## Proteome of laser-microdissected hepatocytes from human liver biopsies in alpha-1 antitrypsin deficiency (rows 1–264 of 5294)

Hepatocytes were cut by laser microdissection from formalin-fixed, paraffin-embedded liver biopsies and explants of people with the Pi*ZZ form of alpha-1 antitrypsin deficiency, then pooled in groups of about 100 cell shapes for label-free mass spectrometry. In this disease a point mutation (E342K, the Z allele) makes alpha-1 antitrypsin misfold and accumulate in the hepatocyte endoplasmic reticulum, which can drive liver fibrosis. Cells were chosen by their staining for accumulated alpha-1 antitrypsin (low, moderate or high load) across biopsies of different fibrosis stages, and all of them are combined here.

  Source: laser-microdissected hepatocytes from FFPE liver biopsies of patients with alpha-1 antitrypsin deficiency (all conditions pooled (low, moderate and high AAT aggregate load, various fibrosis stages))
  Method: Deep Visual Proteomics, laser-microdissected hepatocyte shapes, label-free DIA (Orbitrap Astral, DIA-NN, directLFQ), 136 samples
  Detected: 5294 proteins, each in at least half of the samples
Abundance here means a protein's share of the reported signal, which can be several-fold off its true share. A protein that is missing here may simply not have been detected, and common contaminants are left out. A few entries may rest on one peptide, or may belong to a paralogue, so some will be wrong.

rank	gene	name	amount (ppm)	detected_in
1	CPS1	Carbamoyl-phosphate synthase [ammonia], mitochondrial	66000	136/136
2	ACTB/ACTG1	Actin, cytoplasmic 1	23000	136/136
3	HMGCS2	Hydroxymethylglutaryl-CoA synthase, mitochondrial	21000	136/136
4	AGXT	Alanine--glyoxylate aminotransferase	19000	136/136
5	ALDH2	Aldehyde dehydrogenase, mitochondrial	18000	136/136
6	KRT18	Keratin, type I cytoskeletal 18	17000	136/136
7	KRT8	Keratin, type II cytoskeletal 8	15000	136/136
8	CES1	Liver carboxylesterase 1	14000	136/136
9	GLUD1	Glutamate dehydrogenase 1, mitochondrial	12000	136/136
10	ALDOB	Fructose-bisphosphate aldolase B	12000	136/136
11	PCK2	Phosphoenolpyruvate carboxykinase [GTP], mitochondrial	11000	136/136
12	ATP5F1A	ATP synthase F(1) complex subunit alpha, mitochondrial	11000	136/136
13	H4C1	Histone H4	11000	136/136
14	DCXR	L-xylulose reductase	10000	136/136
15	HSD17B4	Peroxisomal multifunctional enzyme type 2	10000	136/136
16	EHHADH	Peroxisomal bifunctional enzyme	9800	136/136
17	ADH1B	All-trans-retinol dehydrogenase [NAD(+)] ADH1B	8200	136/136
18	P4HB	Protein disulfide-isomerase	8100	136/136
19	FASN	Fatty acid synthase	7900	136/136
20	ALB	Albumin	7700	136/136
21	CAT	Catalase	7500	136/136
22	ACAA2	3-ketoacyl-CoA thiolase, mitochondrial	7400	136/136
23	ADH4	All-trans-retinol dehydrogenase [NAD(+)] ADH4	7000	136/136
24	FABP1	Fatty acid-binding protein, liver	6900	136/136
25	EPHX1	Epoxide hydrolase 1	6800	136/136
26	SERPINA1	Alpha-1-antitrypsin	6700	136/136
27	ALDH1A1	Aldehyde dehydrogenase 1A1	6000	136/136
28	HSP90B1	Endoplasmin	5600	136/136
29	TST	Thiosulfate sulfurtransferase	5500	136/136
30	DECR1	2,4-dienoyl-CoA reductase [(3E)-enoyl-CoA-producing], mitochondrial	5500	136/136
31	BHMT	Betaine--homocysteine S-methyltransferase 1	5400	136/136
32	HSPA5	Endoplasmic reticulum chaperone BiP	5400	136/136
33	ACAT1	Acetyl-CoA acetyltransferase, mitochondrial	5300	136/136
34	ALDH6A1	Methylmalonate-semialdehyde/malonate-semialdehyde dehydrogenase [acylating], mitochondrial	5200	136/136
35	HSP90AA1	Heat shock protein HSP 90-alpha	4800	136/136
36	UGP2	UTP--glucose-1-phosphate uridylyltransferase	4800	136/136
37	ARG1	Arginase-1	4800	136/136
38	ALDH4A1	Delta-1-pyrroline-5-carboxylate dehydrogenase, mitochondrial	4700	136/136
39	ACAA1	3-ketoacyl-CoA thiolase, peroxisomal	4700	136/136
40	GOT2	Aspartate aminotransferase, mitochondrial	4600	136/136
41	HSPD1	60 kDa heat shock protein, mitochondrial	4500	136/136
42	MTHFD1	C-1-tetrahydrofolate synthase, cytoplasmic	4500	136/136
43	ATP5F1B	ATP synthase F(1) complex subunit beta, mitochondrial	4400	136/136
44	ASS1	Argininosuccinate synthase	4300	136/136
45	ADH1A	Alcohol dehydrogenase 1A	4200	136/136
46	ABAT	4-aminobutyrate aminotransferase, mitochondrial	4100	136/136
47	ACSL1	Long-chain-fatty-acid--CoA ligase 1	4100	136/136
48	PRDX6	Peroxiredoxin-6	4000	136/136
49	PRDX3	Thioredoxin-dependent peroxide reductase, mitochondrial	3900	136/136
50	HSPA9	Stress-70 protein, mitochondrial	3800	136/136
51	IDH1	Isocitrate dehydrogenase [NADP] cytoplasmic	3800	136/136
52	PYGL	Glycogen phosphorylase, liver form	3800	136/136
53	HAO1	2-Hydroxyacid oxidase 1	3700	136/136
54	ACADM	Medium-chain specific acyl-CoA dehydrogenase, mitochondrial	3700	136/136
55	HADHA	Trifunctional enzyme subunit alpha, mitochondrial	3700	136/136
56	PDIA3	Protein disulfide-isomerase A3	3500	136/136
57	PC	Pyruvate carboxylase, mitochondrial	3400	136/136
58	ENO1	Alpha-enolase	3300	136/136
59	TKFC	Triokinase/FMN cyclase	3300	136/136
60	HPD	4-hydroxyphenylpyruvate dioxygenase	3200	136/136
61	SULT2A1	Sulfotransferase 2A1	3100	136/136
62	MDH2	Malate dehydrogenase, mitochondrial	3000	136/136
63	ECHS1	Enoyl-CoA hydratase, mitochondrial	3000	136/136
64	PRDX4	Peroxiredoxin-4	3000	136/136
65	CYP2A6	Cytochrome P450 2A6	2900	136/136
66	COL6A3	Collagen alpha-3(VI) chain	2800	136/136
67	FTCD	Formimidoyltransferase-cyclodeaminase	2800	136/136
68	HSPA8	Heat shock cognate 71 kDa protein	2800	136/136
69	ALDH1L1	Cytosolic 10-formyltetrahydrofolate dehydrogenase	2700	136/136
70	ACSM2B	Acyl-coenzyme A synthetase ACSM2B, mitochondrial	2700	136/136
71	GSTA2	Glutathione S-transferase A2	2700	136/136
72	ASL	Argininosuccinate lyase	2600	136/136
73	PEBP1	Phosphatidylethanolamine-binding protein 1	2600	136/136
74	OTC	Ornithine transcarbamylase, mitochondrial	2600	136/136
75	SLC25A13	Electrogenic aspartate/glutamate antiporter SLC25A13, mitochondrial	2500	136/136
76	ADH1C	Alcohol dehydrogenase 1C	2500	136/136
77	ALDH7A1	Alpha-aminoadipic semialdehyde dehydrogenase	2500	136/136
78	CRYZ	Quinone oxidoreductase	2500	136/136
79	HNRNPA2B1	Heterogeneous nuclear ribonucleoproteins A2/B1	2400	136/136
80	GAPDH	Glyceraldehyde-3-phosphate dehydrogenase	2400	136/136
81	ALDH1B1	Aldehyde dehydrogenase X, mitochondrial	2400	136/136
82	MTTP	Microsomal triglyceride transfer protein large subunit	2400	136/136
83	SLC27A5	Long-chain fatty acid transport protein 5	2300	136/136
84	PHB1	Prohibitin 1	2300	136/136
85	PDIA6	Protein disulfide-isomerase A6	2300	136/136
86	TUBB	Tubulin beta chain	2300	136/136
87	ACTN4	Alpha-actinin-4	2300	136/136
88	MAT1A	S-adenosylmethionine synthase isoform type-1	2200	136/136
89	CYP2C9	Cytochrome P450 2C9	2200	136/136
90	FTL	Ferritin light chain	2200	136/136
91	HADHB	Trifunctional enzyme subunit beta, mitochondrial	2200	136/136
92	SELENBP1	Methanethiol oxidase	2200	136/136
93	GGCT	Gamma-glutamylcyclotransferase	2100	136/136
94	GATM	Glycine amidinotransferase, mitochondrial	2000	136/136
95	RRBP1	Ribosome-binding protein 1	2000	136/136
96	GSTA1	Glutathione S-transferase A1	2000	136/136
97	SPTAN1	Spectrin alpha chain, non-erythrocytic 1	2000	136/136
98	AOX1	Aldehyde oxidase	1900	136/136
99	PGM1	Phosphoglucomutase-1	1900	136/136
100	ANXA6	Annexin A6	1900	136/136
101	GANAB	Neutral alpha-glucosidase AB	1900	136/136
102	ARAP1	Arf-GAP with Rho-GAP domain, ANK repeat and PH domain-containing protein 1	1900	133/136
103	LMNA	Prelamin-A/C	1800	136/136
104	VWA8	von Willebrand factor A domain-containing protein 8	1800	136/136
105	PDIA4	Protein disulfide-isomerase A4	1800	136/136
106	ETFB	Electron transfer flavoprotein subunit beta	1800	136/136
107	PIPOX	Peroxisomal sarcosine oxidase	1800	136/136
108	AGL	Glycogen debranching enzyme	1800	136/136
109	TPI1	Triosephosphate isomerase	1700	136/136
110	GLYAT	Glycine N-acyltransferase	1700	136/136
111	PHB2	Prohibitin-2	1700	136/136
112	ACOX2	Peroxisomal acyl-coenzyme A oxidase 2	1600	136/136
113	ACADS	Short-chain specific acyl-CoA dehydrogenase, mitochondrial	1600	136/136
114	TUBA1A	Tubulin alpha-1A chain	1600	136/136
115	HSD17B13	17-beta-hydroxysteroid dehydrogenase 13	1600	136/136
116	LMAN1	Protein ERGIC-53	1500	136/136
117	SHMT1	Serine hydroxymethyltransferase, cytosolic	1500	136/136
118	VIM	Vimentin	1500	136/136
119	DMGDH	Dimethylglycine dehydrogenase, mitochondrial	1500	136/136
120	AIFM1	Apoptosis-inducing factor 1, mitochondrial	1500	136/136
121	HSPB1	Heat shock protein beta-1	1500	136/136
122	LDHA	L-lactate dehydrogenase A chain	1500	136/136
123	POR	NADPH--cytochrome P450 reductase	1500	136/136
124	UGT2B15	UDP-glucuronosyltransferase 2B15	1500	136/136
125	AKR7A3	Aldo-keto reductase family 7 member A3	1500	136/136
126	MMUT	Methylmalonyl-CoA mutase, mitochondrial	1400	136/136
127	FLNB	Filamin-B	1400	136/136
128	ACADSB	Short/branched chain specific acyl-CoA dehydrogenase, mitochondrial	1400	136/136
129	FAH	Fumarylacetoacetase	1400	136/136
130	C3	Complement C3	1400	136/136
131	CBR1	Carbonyl reductase [NADPH] 1	1400	136/136
132	SPTBN1	Spectrin beta chain, non-erythrocytic 1	1400	136/136
133	ACO2	Aconitate hydratase, mitochondrial	1400	136/136
134	SHMT2	Serine hydroxymethyltransferase, mitochondrial	1400	136/136
135	HSP90AB1	Heat shock protein HSP 90-beta	1400	136/136
136	NADK2	NAD kinase 2, mitochondrial	1400	136/136
137	UGT2B7	UDP-glucuronosyltransferase 2B7	1400	136/136
138	CES2	Cocaine esterase	1300	136/136
139	PFN1	Profilin-1	1300	136/136
140	TUFM	Elongation factor Tu, mitochondrial	1300	136/136
141	AK4	Adenylate kinase 4, mitochondrial	1300	136/136
142	UGT2B4	UDP-glucuronosyltransferase 2B4	1300	136/136
143	PHGDH	D-3-phosphoglycerate dehydrogenase	1300	136/136
144	H1-4	Histone H1.4	1300	136/136
145	MYH9	Myosin-9	1300	136/136
146	GBE1	1,4-alpha-glucan-branching enzyme	1300	136/136
147	PLEC	Plectin	1300	136/136
148	RIDA	2-iminobutanoate/2-iminopropanoate deaminase	1200	136/136
149	PGRMC1	Membrane-associated progesterone receptor component 1	1200	136/136
150	SUCLG2	Succinate--CoA ligase [GDP-forming] subunit beta, mitochondrial	1200	136/136
151	SOD2	Superoxide dismutase [Mn], mitochondrial	1200	136/136
152	RDH16	Retinol dehydrogenase 16	1200	136/136
153	GOT1	Aspartate aminotransferase, cytoplasmic	1200	136/136
154	PPIB	Peptidyl-prolyl cis-trans isomerase B	1200	136/136
155	HGD	Homogentisate 1,2-dioxygenase	1200	136/136
156	ALDH5A1	Succinate-semialdehyde dehydrogenase, mitochondrial	1200	136/136
157	HADH	Hydroxyacyl-coenzyme A dehydrogenase, mitochondrial	1200	136/136
158	CYP2E1	Cytochrome P450 2E1	1100	136/136
159	DDT	D-dopachrome decarboxylase	1100	136/136
160	GSTO1	Glutathione S-transferase omega-1	1100	136/136
161	DSP	Desmoplakin	1100	136/136
162	GDI2	Rab GDP dissociation inhibitor beta	1100	136/136
163	GRHPR	Glyoxylate reductase/hydroxypyruvate reductase	1100	136/136
164	ACADVL	Very long-chain specific acyl-CoA dehydrogenase, mitochondrial	1100	136/136
165	HSD17B6	17-beta-hydroxysteroid dehydrogenase type 6	1100	136/136
166	GLDC	Glycine dehydrogenase (decarboxylating), mitochondrial	1100	136/136
167	ALDH8A1	2-aminomuconic semialdehyde dehydrogenase	1100	136/136
168	FMO3	Flavin-containing monooxygenase 3	1100	136/136
169	TPR	Nucleoprotein TPR	1100	136/136
170	AKR1A1	Aldo-keto reductase family 1 member A1	1100	136/136
171	MORN4	MORN repeat-containing protein 4	1100	136/136
172	CNDP2	Cytosolic non-specific dipeptidase	1100	136/136
173	CYP3A4	Cytochrome P450 3A4	1100	136/136
174	UGDH	UDP-glucose 6-dehydrogenase	1100	136/136
175	SCP2	Sterol carrier protein 2	1000	136/136
176	RPN1	Dolichyl-diphosphooligosaccharide--protein glycosyltransferase subunit 1	1000	136/136
177	SDHB	Succinate dehydrogenase [ubiquinone] iron-sulfur subunit, mitochondrial	1000	136/136
178	TGM2	Protein-glutamine gamma-glutamyltransferase 2	1000	136/136
179	PKLR	Pyruvate kinase PKLR	1000	136/136
180	GSTK1	Glutathione S-transferase kappa 1	1000	136/136
181	FH	Fumarate hydratase, mitochondrial	1000	136/136
182	TF	Serotransferrin	1000	136/136
183	AK3	GTP:AMP phosphotransferase AK3, mitochondrial	990	136/136
184	MSN	Moesin	990	136/136
185	CANX	Calnexin	980	136/136
186	ACO1	Cytoplasmic aconitate hydratase	980	136/136
187	CMBL	Carboxymethylenebutenolidase homolog	980	136/136
188	ECI1	Enoyl-CoA delta isomerase 1, mitochondrial	970	136/136
189	ATP5F1C	ATP synthase F(1) complex subunit gamma, mitochondrial	970	136/136
190	IDH2	Isocitrate dehydrogenase [NADP], mitochondrial	970	136/136
191	ACOT1	Acyl-coenzyme A thioesterase 1	970	136/136
192	ALDH3A2	Aldehyde dehydrogenase family 3 member A2	950	136/136
193	MYLK	Myosin light chain kinase, smooth muscle	940	135/136
194	RPL13	Large ribosomal subunit protein eL13	940	136/136
195	DPYS	Dihydropyrimidinase	940	136/136
196	AKR1C3	Aldo-keto reductase family 1 member C3	910	136/136
197	CYP1A2	Cytochrome P450 1A2	910	136/136
198	MPST	3-mercaptopyruvate sulfurtransferase	900	136/136
199	BAAT	Bile acid-CoA:amino acid N-acyltransferase	890	136/136
200	GPI	Glucose-6-phosphate isomerase	890	136/136
201	SARDH	Sarcosine dehydrogenase, mitochondrial	890	136/136
202	SLC25A3	Solute carrier family 25 member 3	880	136/136
203	CLTC	Clathrin heavy chain 1	870	136/136
204	HMGCS1	Hydroxymethylglutaryl-CoA synthase, cytoplasmic	870	136/136
205	CA2	Carbonic anhydrase 2	860	136/136
206	DDX21	Nucleolar RNA helicase 2	860	134/136
207	COL1A1	Collagen alpha-1(I) chain	860	136/136
208	PPIA	Peptidyl-prolyl cis-trans isomerase A	850	136/136
209	SLC25A5	ADP/ATP translocase 2	840	136/136
210	PGK1	Phosphoglycerate kinase 1	840	136/136
211	EPRS1	Bifunctional glutamate/proline--tRNA ligase	840	136/136
212	NNT	NAD(P) transhydrogenase, mitochondrial	830	136/136
213	DLST	Dihydrolipoyllysine-residue succinyltransferase component of 2-oxoglutarate dehydrogenase complex, mitochondrial	830	136/136
214	TMT1A	Thiol S-methyltransferase TMT1A	830	136/136
215	ABHD14B	Putative protein-lysine deacylase ABHD14B	820	136/136
216	ACY1	Aminoacylase-1	820	136/136
217	HSPA1A/HSPA1B	Heat shock 70 kDa protein 1A	810	136/136
218	IQGAP2	Ras GTPase-activating-like protein IQGAP2	800	136/136
219	H2AC11/H2AC7/H2AC12/…	Histone H2A type 1	790	136/136
220	CYP4F2	Cytochrome P450 4F2	790	136/136
221	HSPE1	10 kDa heat shock protein, mitochondrial	770	136/136
222	PAH	Phenylalanine-4-hydroxylase	760	136/136
223	PSME1	Proteasome activator complex subunit 1	760	136/136
224	MTCH2	Mitochondrial carrier homolog 2	750	136/136
225	MCCC2	Methylcrotonoyl-CoA carboxylase beta chain, mitochondrial	750	136/136
226	PRKCSH	Glucosidase 2 subunit beta	750	136/136
227	ALDH9A1	4-trimethylaminobutyraldehyde dehydrogenase	750	136/136
228	MAOA	Amine oxidase [flavin-containing] A	740	136/136
229	RPS9	Small ribosomal subunit protein uS4	740	136/136
230	KHK	Ketohexokinase	730	136/136
231	COL1A2	Collagen alpha-2(I) chain	730	136/136
232	AK2	Adenylate kinase 2, mitochondrial	720	136/136
233	TXNDC5	Thioredoxin domain-containing protein 5	720	136/136
234	ANXA4	Annexin A4	720	136/136
235	CALR	Calreticulin	710	136/136
236	ATP5PO	ATP synthase peripheral stalk subunit OSCP, mitochondrial	710	136/136
237	CRYL1	Lambda-crystallin homolog	710	136/136
238	ATP5MF	ATP synthase F(0) complex subunit f, mitochondrial	700	136/136
239	RAP1BL	Ras-related protein Rap-1b-like protein	700	109/136
240	EPHX2	Bifunctional epoxide hydrolase 2	700	136/136
241	RPL18	Large ribosomal subunit protein eL18	700	136/136
242	CTSD	Cathepsin D	700	136/136
243	LAP3	Cytosol aminopeptidase	700	136/136
244	EEF2	Elongation factor 2	690	136/136
245	C4A	Complement C4-A	690	136/136
246	APMAP	Adipocyte plasma membrane-associated protein	680	136/136
247	ACTBL2	Beta-actin-like protein 2	680	110/136
248	HBP1	HMG box-containing protein 1	670	134/136
249	ANXA2	Annexin A2	670	136/136
250	IGHA1	Immunoglobulin heavy constant alpha 1	660	136/136
251	SLC27A2	Long-chain fatty acid transport protein 2	660	136/136
252	RPS3	Small ribosomal subunit protein uS3	660	136/136
253	EEF1G	Elongation factor 1-gamma	650	136/136
254	HSD11B1	11-beta-hydroxysteroid dehydrogenase 1	650	136/136
255	AHNAK	Neuroblast differentiation-associated protein AHNAK	650	136/136
256	SND1	Staphylococcal nuclease domain-containing protein 1	640	136/136
257	DDOST	Dolichyl-diphosphooligosaccharide--protein glycosyltransferase 48 kDa subunit	640	136/136
258	ACOX1	Peroxisomal acyl-coenzyme A oxidase 1	630	136/136
259	TUBA4A	Tubulin alpha-4A chain	630	136/136
260	SDHA	Succinate dehydrogenase [ubiquinone] flavoprotein subunit, mitochondrial	620	136/136
261	ECHDC2	Enoyl-CoA hydratase domain-containing protein 2, mitochondrial	620	136/136
262	HYOU1	Hypoxia up-regulated protein 1	610	136/136
263	FN1	Fibronectin	610	136/136
264	AHCY	Adenosylhomocysteinase	610	136/136

Hepatocyte metabolism dominates the top of the list: the urea-cycle enzymes CPS1, ASS1 and ARG1, the ketogenic enzyme HMGCS2, and the peroxisomal beta-oxidation enzymes EHHADH, HSD17B4 and ACAA1. Alpha-1 antitrypsin (SERPINA1) and ER chaperones such as HSPA5, HSP90B1 and P4HB also rank high, as expected in Z-allele hepatocytes. Values are shares of total protein intensity, not absolute amounts. The replicates are repeated cell groups from a few dozen patients, not separate individuals.